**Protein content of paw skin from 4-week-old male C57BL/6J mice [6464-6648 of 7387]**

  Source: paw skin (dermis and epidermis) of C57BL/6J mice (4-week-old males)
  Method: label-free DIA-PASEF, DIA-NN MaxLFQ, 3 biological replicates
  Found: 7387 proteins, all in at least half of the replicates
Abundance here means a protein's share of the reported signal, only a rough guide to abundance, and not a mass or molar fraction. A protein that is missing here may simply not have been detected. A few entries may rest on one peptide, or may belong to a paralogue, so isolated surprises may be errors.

| rank | symbol | description | share (ppm) | found in |
| --- | --- | --- | --- | --- |
| 6464 | Dok3 | Docking protein 3 | 3.8 | 3/3 |
| 6465 | Abca13 | ATP-binding cassette sub-family A member 13 | 3.8 | 3/3 |
| 6466 | Pard6g | Partitioning defective 6 homolog gamma | 3.8 | 2/3 |
| 6467 | Mrpl10 | Large ribosomal subunit protein uL10m | 3.8 | 3/3 |
| 6468 | Yeats2 | YEATS domain-containing protein 2 | 3.8 | 3/3 |
| 6469 | Zdhhc6 | Palmitoyltransferase ZDHHC6 | 3.8 | 3/3 |
| 6470 | Mical3 | [F-actin]-monooxygenase MICAL3 | 3.8 | 3/3 |
| 6471 | Neo1 | Neogenin | 3.8 | 2/3 |
| 6472 | Mcl1 | Induced myeloid leukemia cell differentiation protein Mcl-1 homolog | 3.8 | 3/3 |
| 6473 | Chaf1b | Chromatin assembly factor 1 subunit B | 3.8 | 3/3 |
| 6474 | Hfe | Hereditary hemochromatosis protein homolog | 3.8 | 3/3 |
| 6475 | Qprt | Nicotinate-nucleotide pyrophosphorylase [carboxylating] | 3.8 | 3/3 |
| 6476 | Gorab | RAB6-interacting golgin | 3.8 | 3/3 |
| 6477 | Cpne6 | Copine-6 | 3.8 | 3/3 |
| 6478 | Neu3 | Sialidase-3 | 3.8 | 3/3 |
| 6479 | Jarid2 | Protein Jumonji | 3.8 | 3/3 |
| 6480 | Cep131 | Centrosomal protein of 131 kDa | 3.8 | 3/3 |
| 6481 | Idua | Alpha-L-iduronidase | 3.8 | 2/3 |
| 6482 | Apaf1 | Apoptotic protease-activating factor 1 | 3.8 | 3/3 |
| 6483 | Exoc6 | Exocyst complex component 6 | 3.8 | 3/3 |
| 6484 | Zfyve21 | Zinc finger FYVE domain-containing protein 21 | 3.8 | 3/3 |
| 6485 | Calcrl | Calcitonin gene-related peptide type 1 receptor | 3.8 | 3/3 |
| 6486 | Mrpl51 | Large ribosomal subunit protein mL51 | 3.7 | 3/3 |
| 6487 | Cd209d | CD209 antigen-like protein D | 3.7 | 3/3 |
| 6488 | Ccdc61 | Centrosomal protein CCDC61 | 3.7 | 3/3 |
| 6489 | Cxxc1 | CXXC-type zinc finger protein 1 | 3.7 | 3/3 |
| 6490 | Slc6a20a | Sodium- and chloride-dependent transporter XTRP3A | 3.7 | 2/3 |
| 6491 | Srfbp1 | Serum response factor-binding protein 1 | 3.7 | 3/3 |
| 6492 | C1qtnf5 | Complement C1q tumor necrosis factor-related protein 5 | 3.7 | 3/3 |
| 6493 | Actr8 | Actin-related protein 8 | 3.7 | 3/3 |
| 6494 | Chid1 | Chitinase domain-containing protein 1 | 3.7 | 3/3 |
| 6495 | Specc1 | Cytospin-B | 3.7 | 3/3 |
| 6496 | Sprr1a | Cornifin-A | 3.7 | 2/3 |
| 6497 | Ubac1 | Ubiquitin-associated domain-containing protein 1 | 3.7 | 3/3 |
| 6498 | Ttc28 | Tetratricopeptide repeat protein 28 | 3.7 | 3/3 |
| 6499 | Arhgap26 | Rho GTPase-activating protein 26 | 3.7 | 3/3 |
| 6500 | Gsdme | Gasdermin-E | 3.7 | 3/3 |
| 6501 | Tfcp2/Ubp1 | Alpha-globin transcription factor CP2 | 3.7 | 3/3 |
| 6502 | Cmklr1 | Chemerin-like receptor 1 | 3.7 | 3/3 |
| 6503 | Cyp2e1 | Cytochrome P450 2E1 | 3.7 | 3/3 |
| 6504 | Cfp | Properdin | 3.7 | 3/3 |
| 6505 | Ube2s | Ubiquitin-conjugating enzyme E2 S | 3.7 | 3/3 |
| 6506 | Zgpat | Zinc finger CCCH-type with G patch domain-containing protein | 3.7 | 3/3 |
| 6507 | Rhoj | Rho-related GTP-binding protein RhoJ | 3.7 | 3/3 |
| 6508 | Arhgap6 | Rho GTPase-activating protein 6 | 3.7 | 3/3 |
| 6509 | Ikbke | Inhibitor of nuclear factor kappa-B kinase subunit epsilon | 3.7 | 3/3 |
| 6510 | Nkap | NF-kappa-B-activating protein | 3.7 | 3/3 |
| 6511 | Ctbs | Di-N-acetylchitobiase | 3.7 | 3/3 |
| 6512 | Clk1 | Dual specificity protein kinase CLK1 | 3.7 | 3/3 |
| 6513 | Kdm3a | Lysine-specific demethylase 3A | 3.7 | 3/3 |
| 6514 | Timm8a1/Timm8a2 | Mitochondrial import inner membrane translocase subunit Tim8 A | 3.6 | 3/3 |
| 6515 | Slc39a6 | Zinc transporter ZIP6 | 3.6 | 2/3 |
| 6516 | Fchsd1 | F-BAR and double SH3 domains protein 1 | 3.6 | 3/3 |
| 6517 | Ankrd28 | Serine/threonine-protein phosphatase 6 regulatory ankyrin repeat subunit A | 3.6 | 3/3 |
| 6518 | Palm2 |  | 3.6 | 3/3 |
| 6519 | Ddx28 | Probable ATP-dependent RNA helicase DDX28 | 3.6 | 3/3 |
| 6520 | E2f4 | Transcription factor E2F4 | 3.6 | 3/3 |
| 6521 | Smcr8 | Guanine nucleotide exchange protein SMCR8 | 3.6 | 3/3 |
| 6522 | Ehbp1 | EH domain-binding protein 1 | 3.6 | 3/3 |
| 6523 | Tfe3 | Transcription factor E3 | 3.6 | 3/3 |
| 6524 | Gprc5a | Retinoic acid-induced protein 3 | 3.6 | 3/3 |
| 6525 | Cd93 | Complement component C1q receptor | 3.6 | 3/3 |
| 6526 | Prepl | Prolyl endopeptidase-like | 3.6 | 3/3 |
| 6527 | Syngr1 | Synaptogyrin-1 | 3.6 | 3/3 |
| 6528 | Tjap1 | Tight junction-associated protein 1 | 3.6 | 3/3 |
| 6529 | Casp12 | Caspase-12 | 3.6 | 3/3 |
| 6530 | Pak6 | Serine/threonine-protein kinase PAK 6 | 3.6 | 3/3 |
| 6531 | Khnyn | Protein KHNYN | 3.6 | 3/3 |
| 6532 | Uhrf1bp1l |  | 3.6 | 3/3 |
| 6533 | Pnisr | Arginine/serine-rich protein PNISR | 3.6 | 3/3 |
| 6534 | Irf5 | Interferon regulatory factor 5 | 3.6 | 3/3 |
| 6535 | Pex1 | Peroxisomal ATPase PEX1 | 3.6 | 3/3 |
| 6536 | Pmel | Melanocyte protein PMEL | 3.6 | 2/3 |
| 6537 | Abat | 4-aminobutyrate aminotransferase, mitochondrial | 3.6 | 3/3 |
| 6538 | Impact | Protein IMPACT | 3.6 | 3/3 |
| 6539 | Tsc2 | Tuberin | 3.6 | 3/3 |
| 6540 | B3galt4 | Beta-1,3-galactosyltransferase 4 | 3.6 | 3/3 |
| 6541 | Fam221a | Protein FAM221A | 3.6 | 3/3 |
| 6542 | Unc13d | Protein unc-13 homolog D | 3.6 | 3/3 |
| 6543 | Vcam1 | Vascular cell adhesion protein 1 | 3.6 | 3/3 |
| 6544 | Tmem40 | Transmembrane protein 40 | 3.6 | 3/3 |
| 6545 | Antxr1 | Anthrax toxin receptor 1 | 3.6 | 3/3 |
| 6546 | Chek2 | Serine/threonine-protein kinase Chk2 | 3.6 | 3/3 |
| 6547 | Pdxp | Chronophin | 3.6 | 3/3 |
| 6548 | Elmod2 | ELMO domain-containing protein 2 | 3.5 | 3/3 |
| 6549 | Spata1 | Spermatogenesis-associated protein 1 | 3.5 | 2/3 |
| 6550 | Npnt | Nephronectin | 3.5 | 3/3 |
| 6551 | Rnft1 | E3 ubiquitin-protein ligase RNFT1 | 3.5 | 3/3 |
| 6552 | Ireb2 | Iron-responsive element-binding protein 2 | 3.5 | 3/3 |
| 6553 | Apoc1 | Apolipoprotein C-I | 3.5 | 3/3 |
| 6554 | Ddx59 | Probable ATP-dependent RNA helicase DDX59 | 3.5 | 3/3 |
| 6555 | Bud13 | BUD13 homolog | 3.5 | 3/3 |
| 6556 | Pip5k1c | Phosphatidylinositol 4-phosphate 5-kinase type-1 gamma | 3.5 | 3/3 |
| 6557 | Tmem223 | Transmembrane protein 223 | 3.5 | 3/3 |
| 6558 | Tubal3 | Tubulin alpha chain-like 3 | 3.5 | 2/3 |
| 6559 | Cd209b | CD209 antigen-like protein B | 3.5 | 3/3 |
| 6560 | Phc2/Phc3 | Polyhomeotic-like protein 2 | 3.5 | 3/3 |
| 6561 | Taf7 | Transcription initiation factor TFIID subunit 7 | 3.5 | 3/3 |
| 6562 | Fgd5 | FYVE, RhoGEF and PH domain-containing protein 5 | 3.5 | 3/3 |
| 6563 | Unk | RING finger protein unkempt homolog | 3.5 | 3/3 |
| 6564 | Cyp26b1 | Cytochrome P450 26B1 | 3.5 | 3/3 |
| 6565 | Zc3h12a | Endoribonuclease ZC3H12A | 3.5 | 3/3 |
| 6566 | Rrp7a | Ribosomal RNA-processing protein 7 homolog A | 3.5 | 3/3 |
| 6567 | Dapk2 | Death-associated protein kinase 2 | 3.5 | 3/3 |
| 6568 | Upp1 | Uridine phosphorylase 1 | 3.5 | 3/3 |
| 6569 | Alkbh8 | tRNA (carboxymethyluridine(34)-5-O)-methyltransferase ALKBH8 | 3.5 | 3/3 |
| 6570 | Aplf | Aprataxin and PNK-like factor | 3.5 | 3/3 |
| 6571 | Slc43a3 | Equilibrative nucleobase transporter 1 | 3.5 | 3/3 |
| 6572 | Rhod | Rho-related GTP-binding protein RhoD | 3.5 | 3/3 |
| 6573 | Mid2 | Probable E3 ubiquitin-protein ligase MID2 | 3.5 | 3/3 |
| 6574 | Ube2j1 | Ubiquitin-conjugating enzyme E2 J1 | 3.5 | 3/3 |
| 6575 | Gramd1c | Protein Aster-C | 3.5 | 3/3 |
| 6576 | Alg1 | Chitobiosyldiphosphodolichol beta-mannosyltransferase | 3.5 | 3/3 |
| 6577 | Cic | Protein capicua homolog | 3.5 | 3/3 |
| 6578 | Ror2 | Tyrosine-protein kinase transmembrane receptor ROR2 | 3.5 | 3/3 |
| 6579 | Ankrd27 | Ankyrin repeat domain-containing protein 27 | 3.5 | 3/3 |
| 6580 | Endov | Endonuclease V | 3.5 | 3/3 |
| 6581 | Tpgs1 | Tubulin polyglutamylase complex subunit 1 | 3.5 | 3/3 |
| 6582 | Pank2/Pank3 | Pantothenate kinase 2, mitochondrial | 3.5 | 3/3 |
| 6583 | Pacs2 | Phosphofurin acidic cluster sorting protein 2 | 3.5 | 3/3 |
| 6584 | Olig3 | Oligodendrocyte transcription factor 3 | 3.5 | 2/3 |
| 6585 | Wdr24 | GATOR2 complex protein WDR24 | 3.5 | 3/3 |
| 6586 | Plekhg3 | Pleckstrin homology domain-containing family G member 3 | 3.5 | 3/3 |
| 6587 | Shpk | Sedoheptulokinase | 3.5 | 3/3 |
| 6588 | Rnaset2a/Rnaset2b | Ribonuclease T2-A | 3.5 | 3/3 |
| 6589 | Znf687 | Zinc finger protein 687 | 3.5 | 3/3 |
| 6590 | Tpd52l1 | Tumor protein D53 | 3.5 | 2/3 |
| 6591 | Taf8 | Transcription initiation factor TFIID subunit 8 | 3.5 | 3/3 |
| 6592 | Cldn23 | Claudin-23 | 3.5 | 3/3 |
| 6593 | Clec2d | C-type lectin domain family 2 member D | 3.5 | 3/3 |
| 6594 | Tmem230 | Transmembrane protein 230 | 3.5 | 2/3 |
| 6595 | Xpa | DNA repair protein complementing XP-A cells homolog | 3.5 | 3/3 |
| 6596 | Echdc3 | Enoyl-CoA hydratase domain-containing protein 3, mitochondrial | 3.4 | 3/3 |
| 6597 | Lrrc14 | Leucine-rich repeat-containing protein 14 | 3.4 | 3/3 |
| 6598 | Stx1b | Syntaxin-1B | 3.4 | 3/3 |
| 6599 | Rabl2 | Rab-like protein 2A | 3.4 | 3/3 |
| 6600 | Taf2 | Transcription initiation factor TFIID subunit 2 | 3.4 | 2/3 |
| 6601 | Ammecr1l | AMMECR1-like protein | 3.4 | 3/3 |
| 6602 | Dipk2a | Divergent protein kinase domain 2A | 3.4 | 3/3 |
| 6603 | Tmem38b | Trimeric intracellular cation channel type B | 3.4 | 3/3 |
| 6604 | Rnd3 | Rho-related GTP-binding protein RhoE | 3.4 | 3/3 |
| 6605 | N4bp1 | NEDD4-binding protein 1 | 3.4 | 3/3 |
| 6606 | Tmem14c | Transmembrane protein 14C | 3.4 | 3/3 |
| 6607 | Slc4a4 | Electrogenic sodium bicarbonate cotransporter 1 | 3.4 | 3/3 |
| 6608 | Cdyl | Chromodomain Y-like protein | 3.4 | 3/3 |
| 6609 | Arhgap31 | Rho GTPase-activating protein 31 | 3.4 | 3/3 |
| 6610 | Ndufaf5 | Arginine-hydroxylase NDUFAF5, mitochondrial | 3.4 | 3/3 |
| 6611 | Chd7 | Chromodomain-helicase-DNA-binding protein 7 | 3.4 | 3/3 |
| 6612 | Usp54 | Ubiquitin carboxyl-terminal hydrolase 54 | 3.4 | 3/3 |
| 6613 | Dnajb14 | DnaJ homolog subfamily B member 14 | 3.4 | 3/3 |
| 6614 | Nsun4 |  | 3.4 | 3/3 |
| 6615 | Mbip | MAP3K12-binding inhibitory protein 1 | 3.4 | 3/3 |
| 6616 | Il16 | Pro-interleukin-16 | 3.4 | 3/3 |
| 6617 | Metap1d | Methionine aminopeptidase 1D, mitochondrial | 3.4 | 3/3 |
| 6618 | Jmjd1c | Probable JmjC domain-containing histone demethylation protein 2C | 3.4 | 3/3 |
| 6619 | Def8 | Differentially expressed in FDCP 8 | 3.4 | 3/3 |
| 6620 | Aurkb | Aurora kinase B | 3.4 | 3/3 |
| 6621 | Tada1 | Transcriptional adapter 1 | 3.4 | 3/3 |
| 6622 | Bet1l | BET1-like protein | 3.4 | 3/3 |
| 6623 | Hsd11b1 | 11-beta-hydroxysteroid dehydrogenase 1 | 3.4 | 3/3 |
| 6624 | Abca1 | Phospholipid-transporting ATPase ABCA1 | 3.4 | 3/3 |
| 6625 | Pid1 | PTB-containing, cubilin and LRP1-interacting protein | 3.4 | 3/3 |
| 6626 | Optn | Optineurin | 3.4 | 3/3 |
| 6627 | Acy3 | N-acyl-aromatic-L-amino acid amidohydrolase (carboxylate-forming) | 3.4 | 3/3 |
| 6628 | Frmpd4 | FERM and PDZ domain-containing protein 4 | 3.4 | 2/3 |
| 6629 | Rc3h1 | Roquin-1 | 3.4 | 3/3 |
| 6630 | Tbc1d1 | TBC1 domain family member 1 | 3.4 | 3/3 |
| 6631 | Btbd9 | BTB/POZ domain-containing protein 9 | 3.3 | 3/3 |
| 6632 | Myh4/Myh7/Myh8 | Myosin-4 | 3.3 | 2/3 |
| 6633 | Btg1 | Protein BTG1 | 3.3 | 3/3 |
| 6634 | F13b | Coagulation factor XIII B chain | 3.3 | 3/3 |
| 6635 | Cetn3 | Centrin-3 | 3.3 | 2/3 |
| 6636 | Cars2 | Probable cysteine--tRNA ligase, mitochondrial | 3.3 | 3/3 |
| 6637 | Tango6 | Transport and Golgi organization protein 6 homolog | 3.3 | 3/3 |
| 6638 | Hspb6 | Heat shock protein beta-6 | 3.3 | 3/3 |
| 6639 | Pdcd2l | Programmed cell death protein 2-like | 3.3 | 3/3 |
| 6640 | Taf4b | Transcription initiation factor TFIID subunit 4B | 3.3 | 3/3 |
| 6641 | Kdm1b | Lysine-specific histone demethylase 1B | 3.3 | 3/3 |
| 6642 | Cbll1 | E3 ubiquitin-protein ligase Hakai | 3.3 | 3/3 |
| 6643 | Hpgd | 15-hydroxyprostaglandin dehydrogenase [NAD(+)] | 3.3 | 3/3 |
| 6644 | Mthfr | Methylenetetrahydrofolate reductase (NADPH) | 3.3 | 3/3 |
| 6645 | Znf511 | Zinc finger protein 511 | 3.3 | 3/3 |
| 6646 | Ndufb1 | NADH dehydrogenase [ubiquinone] 1 beta subcomplex subunit 1 | 3.3 | 3/3 |
| 6647 | Asap2 | Arf-GAP with SH3 domain, ANK repeat and PH domain-containing protein 2 | 3.3 | 3/3 |
| 6648 | Lyrm4 | LYR motif-containing protein 4 | 3.3 | 3/3 |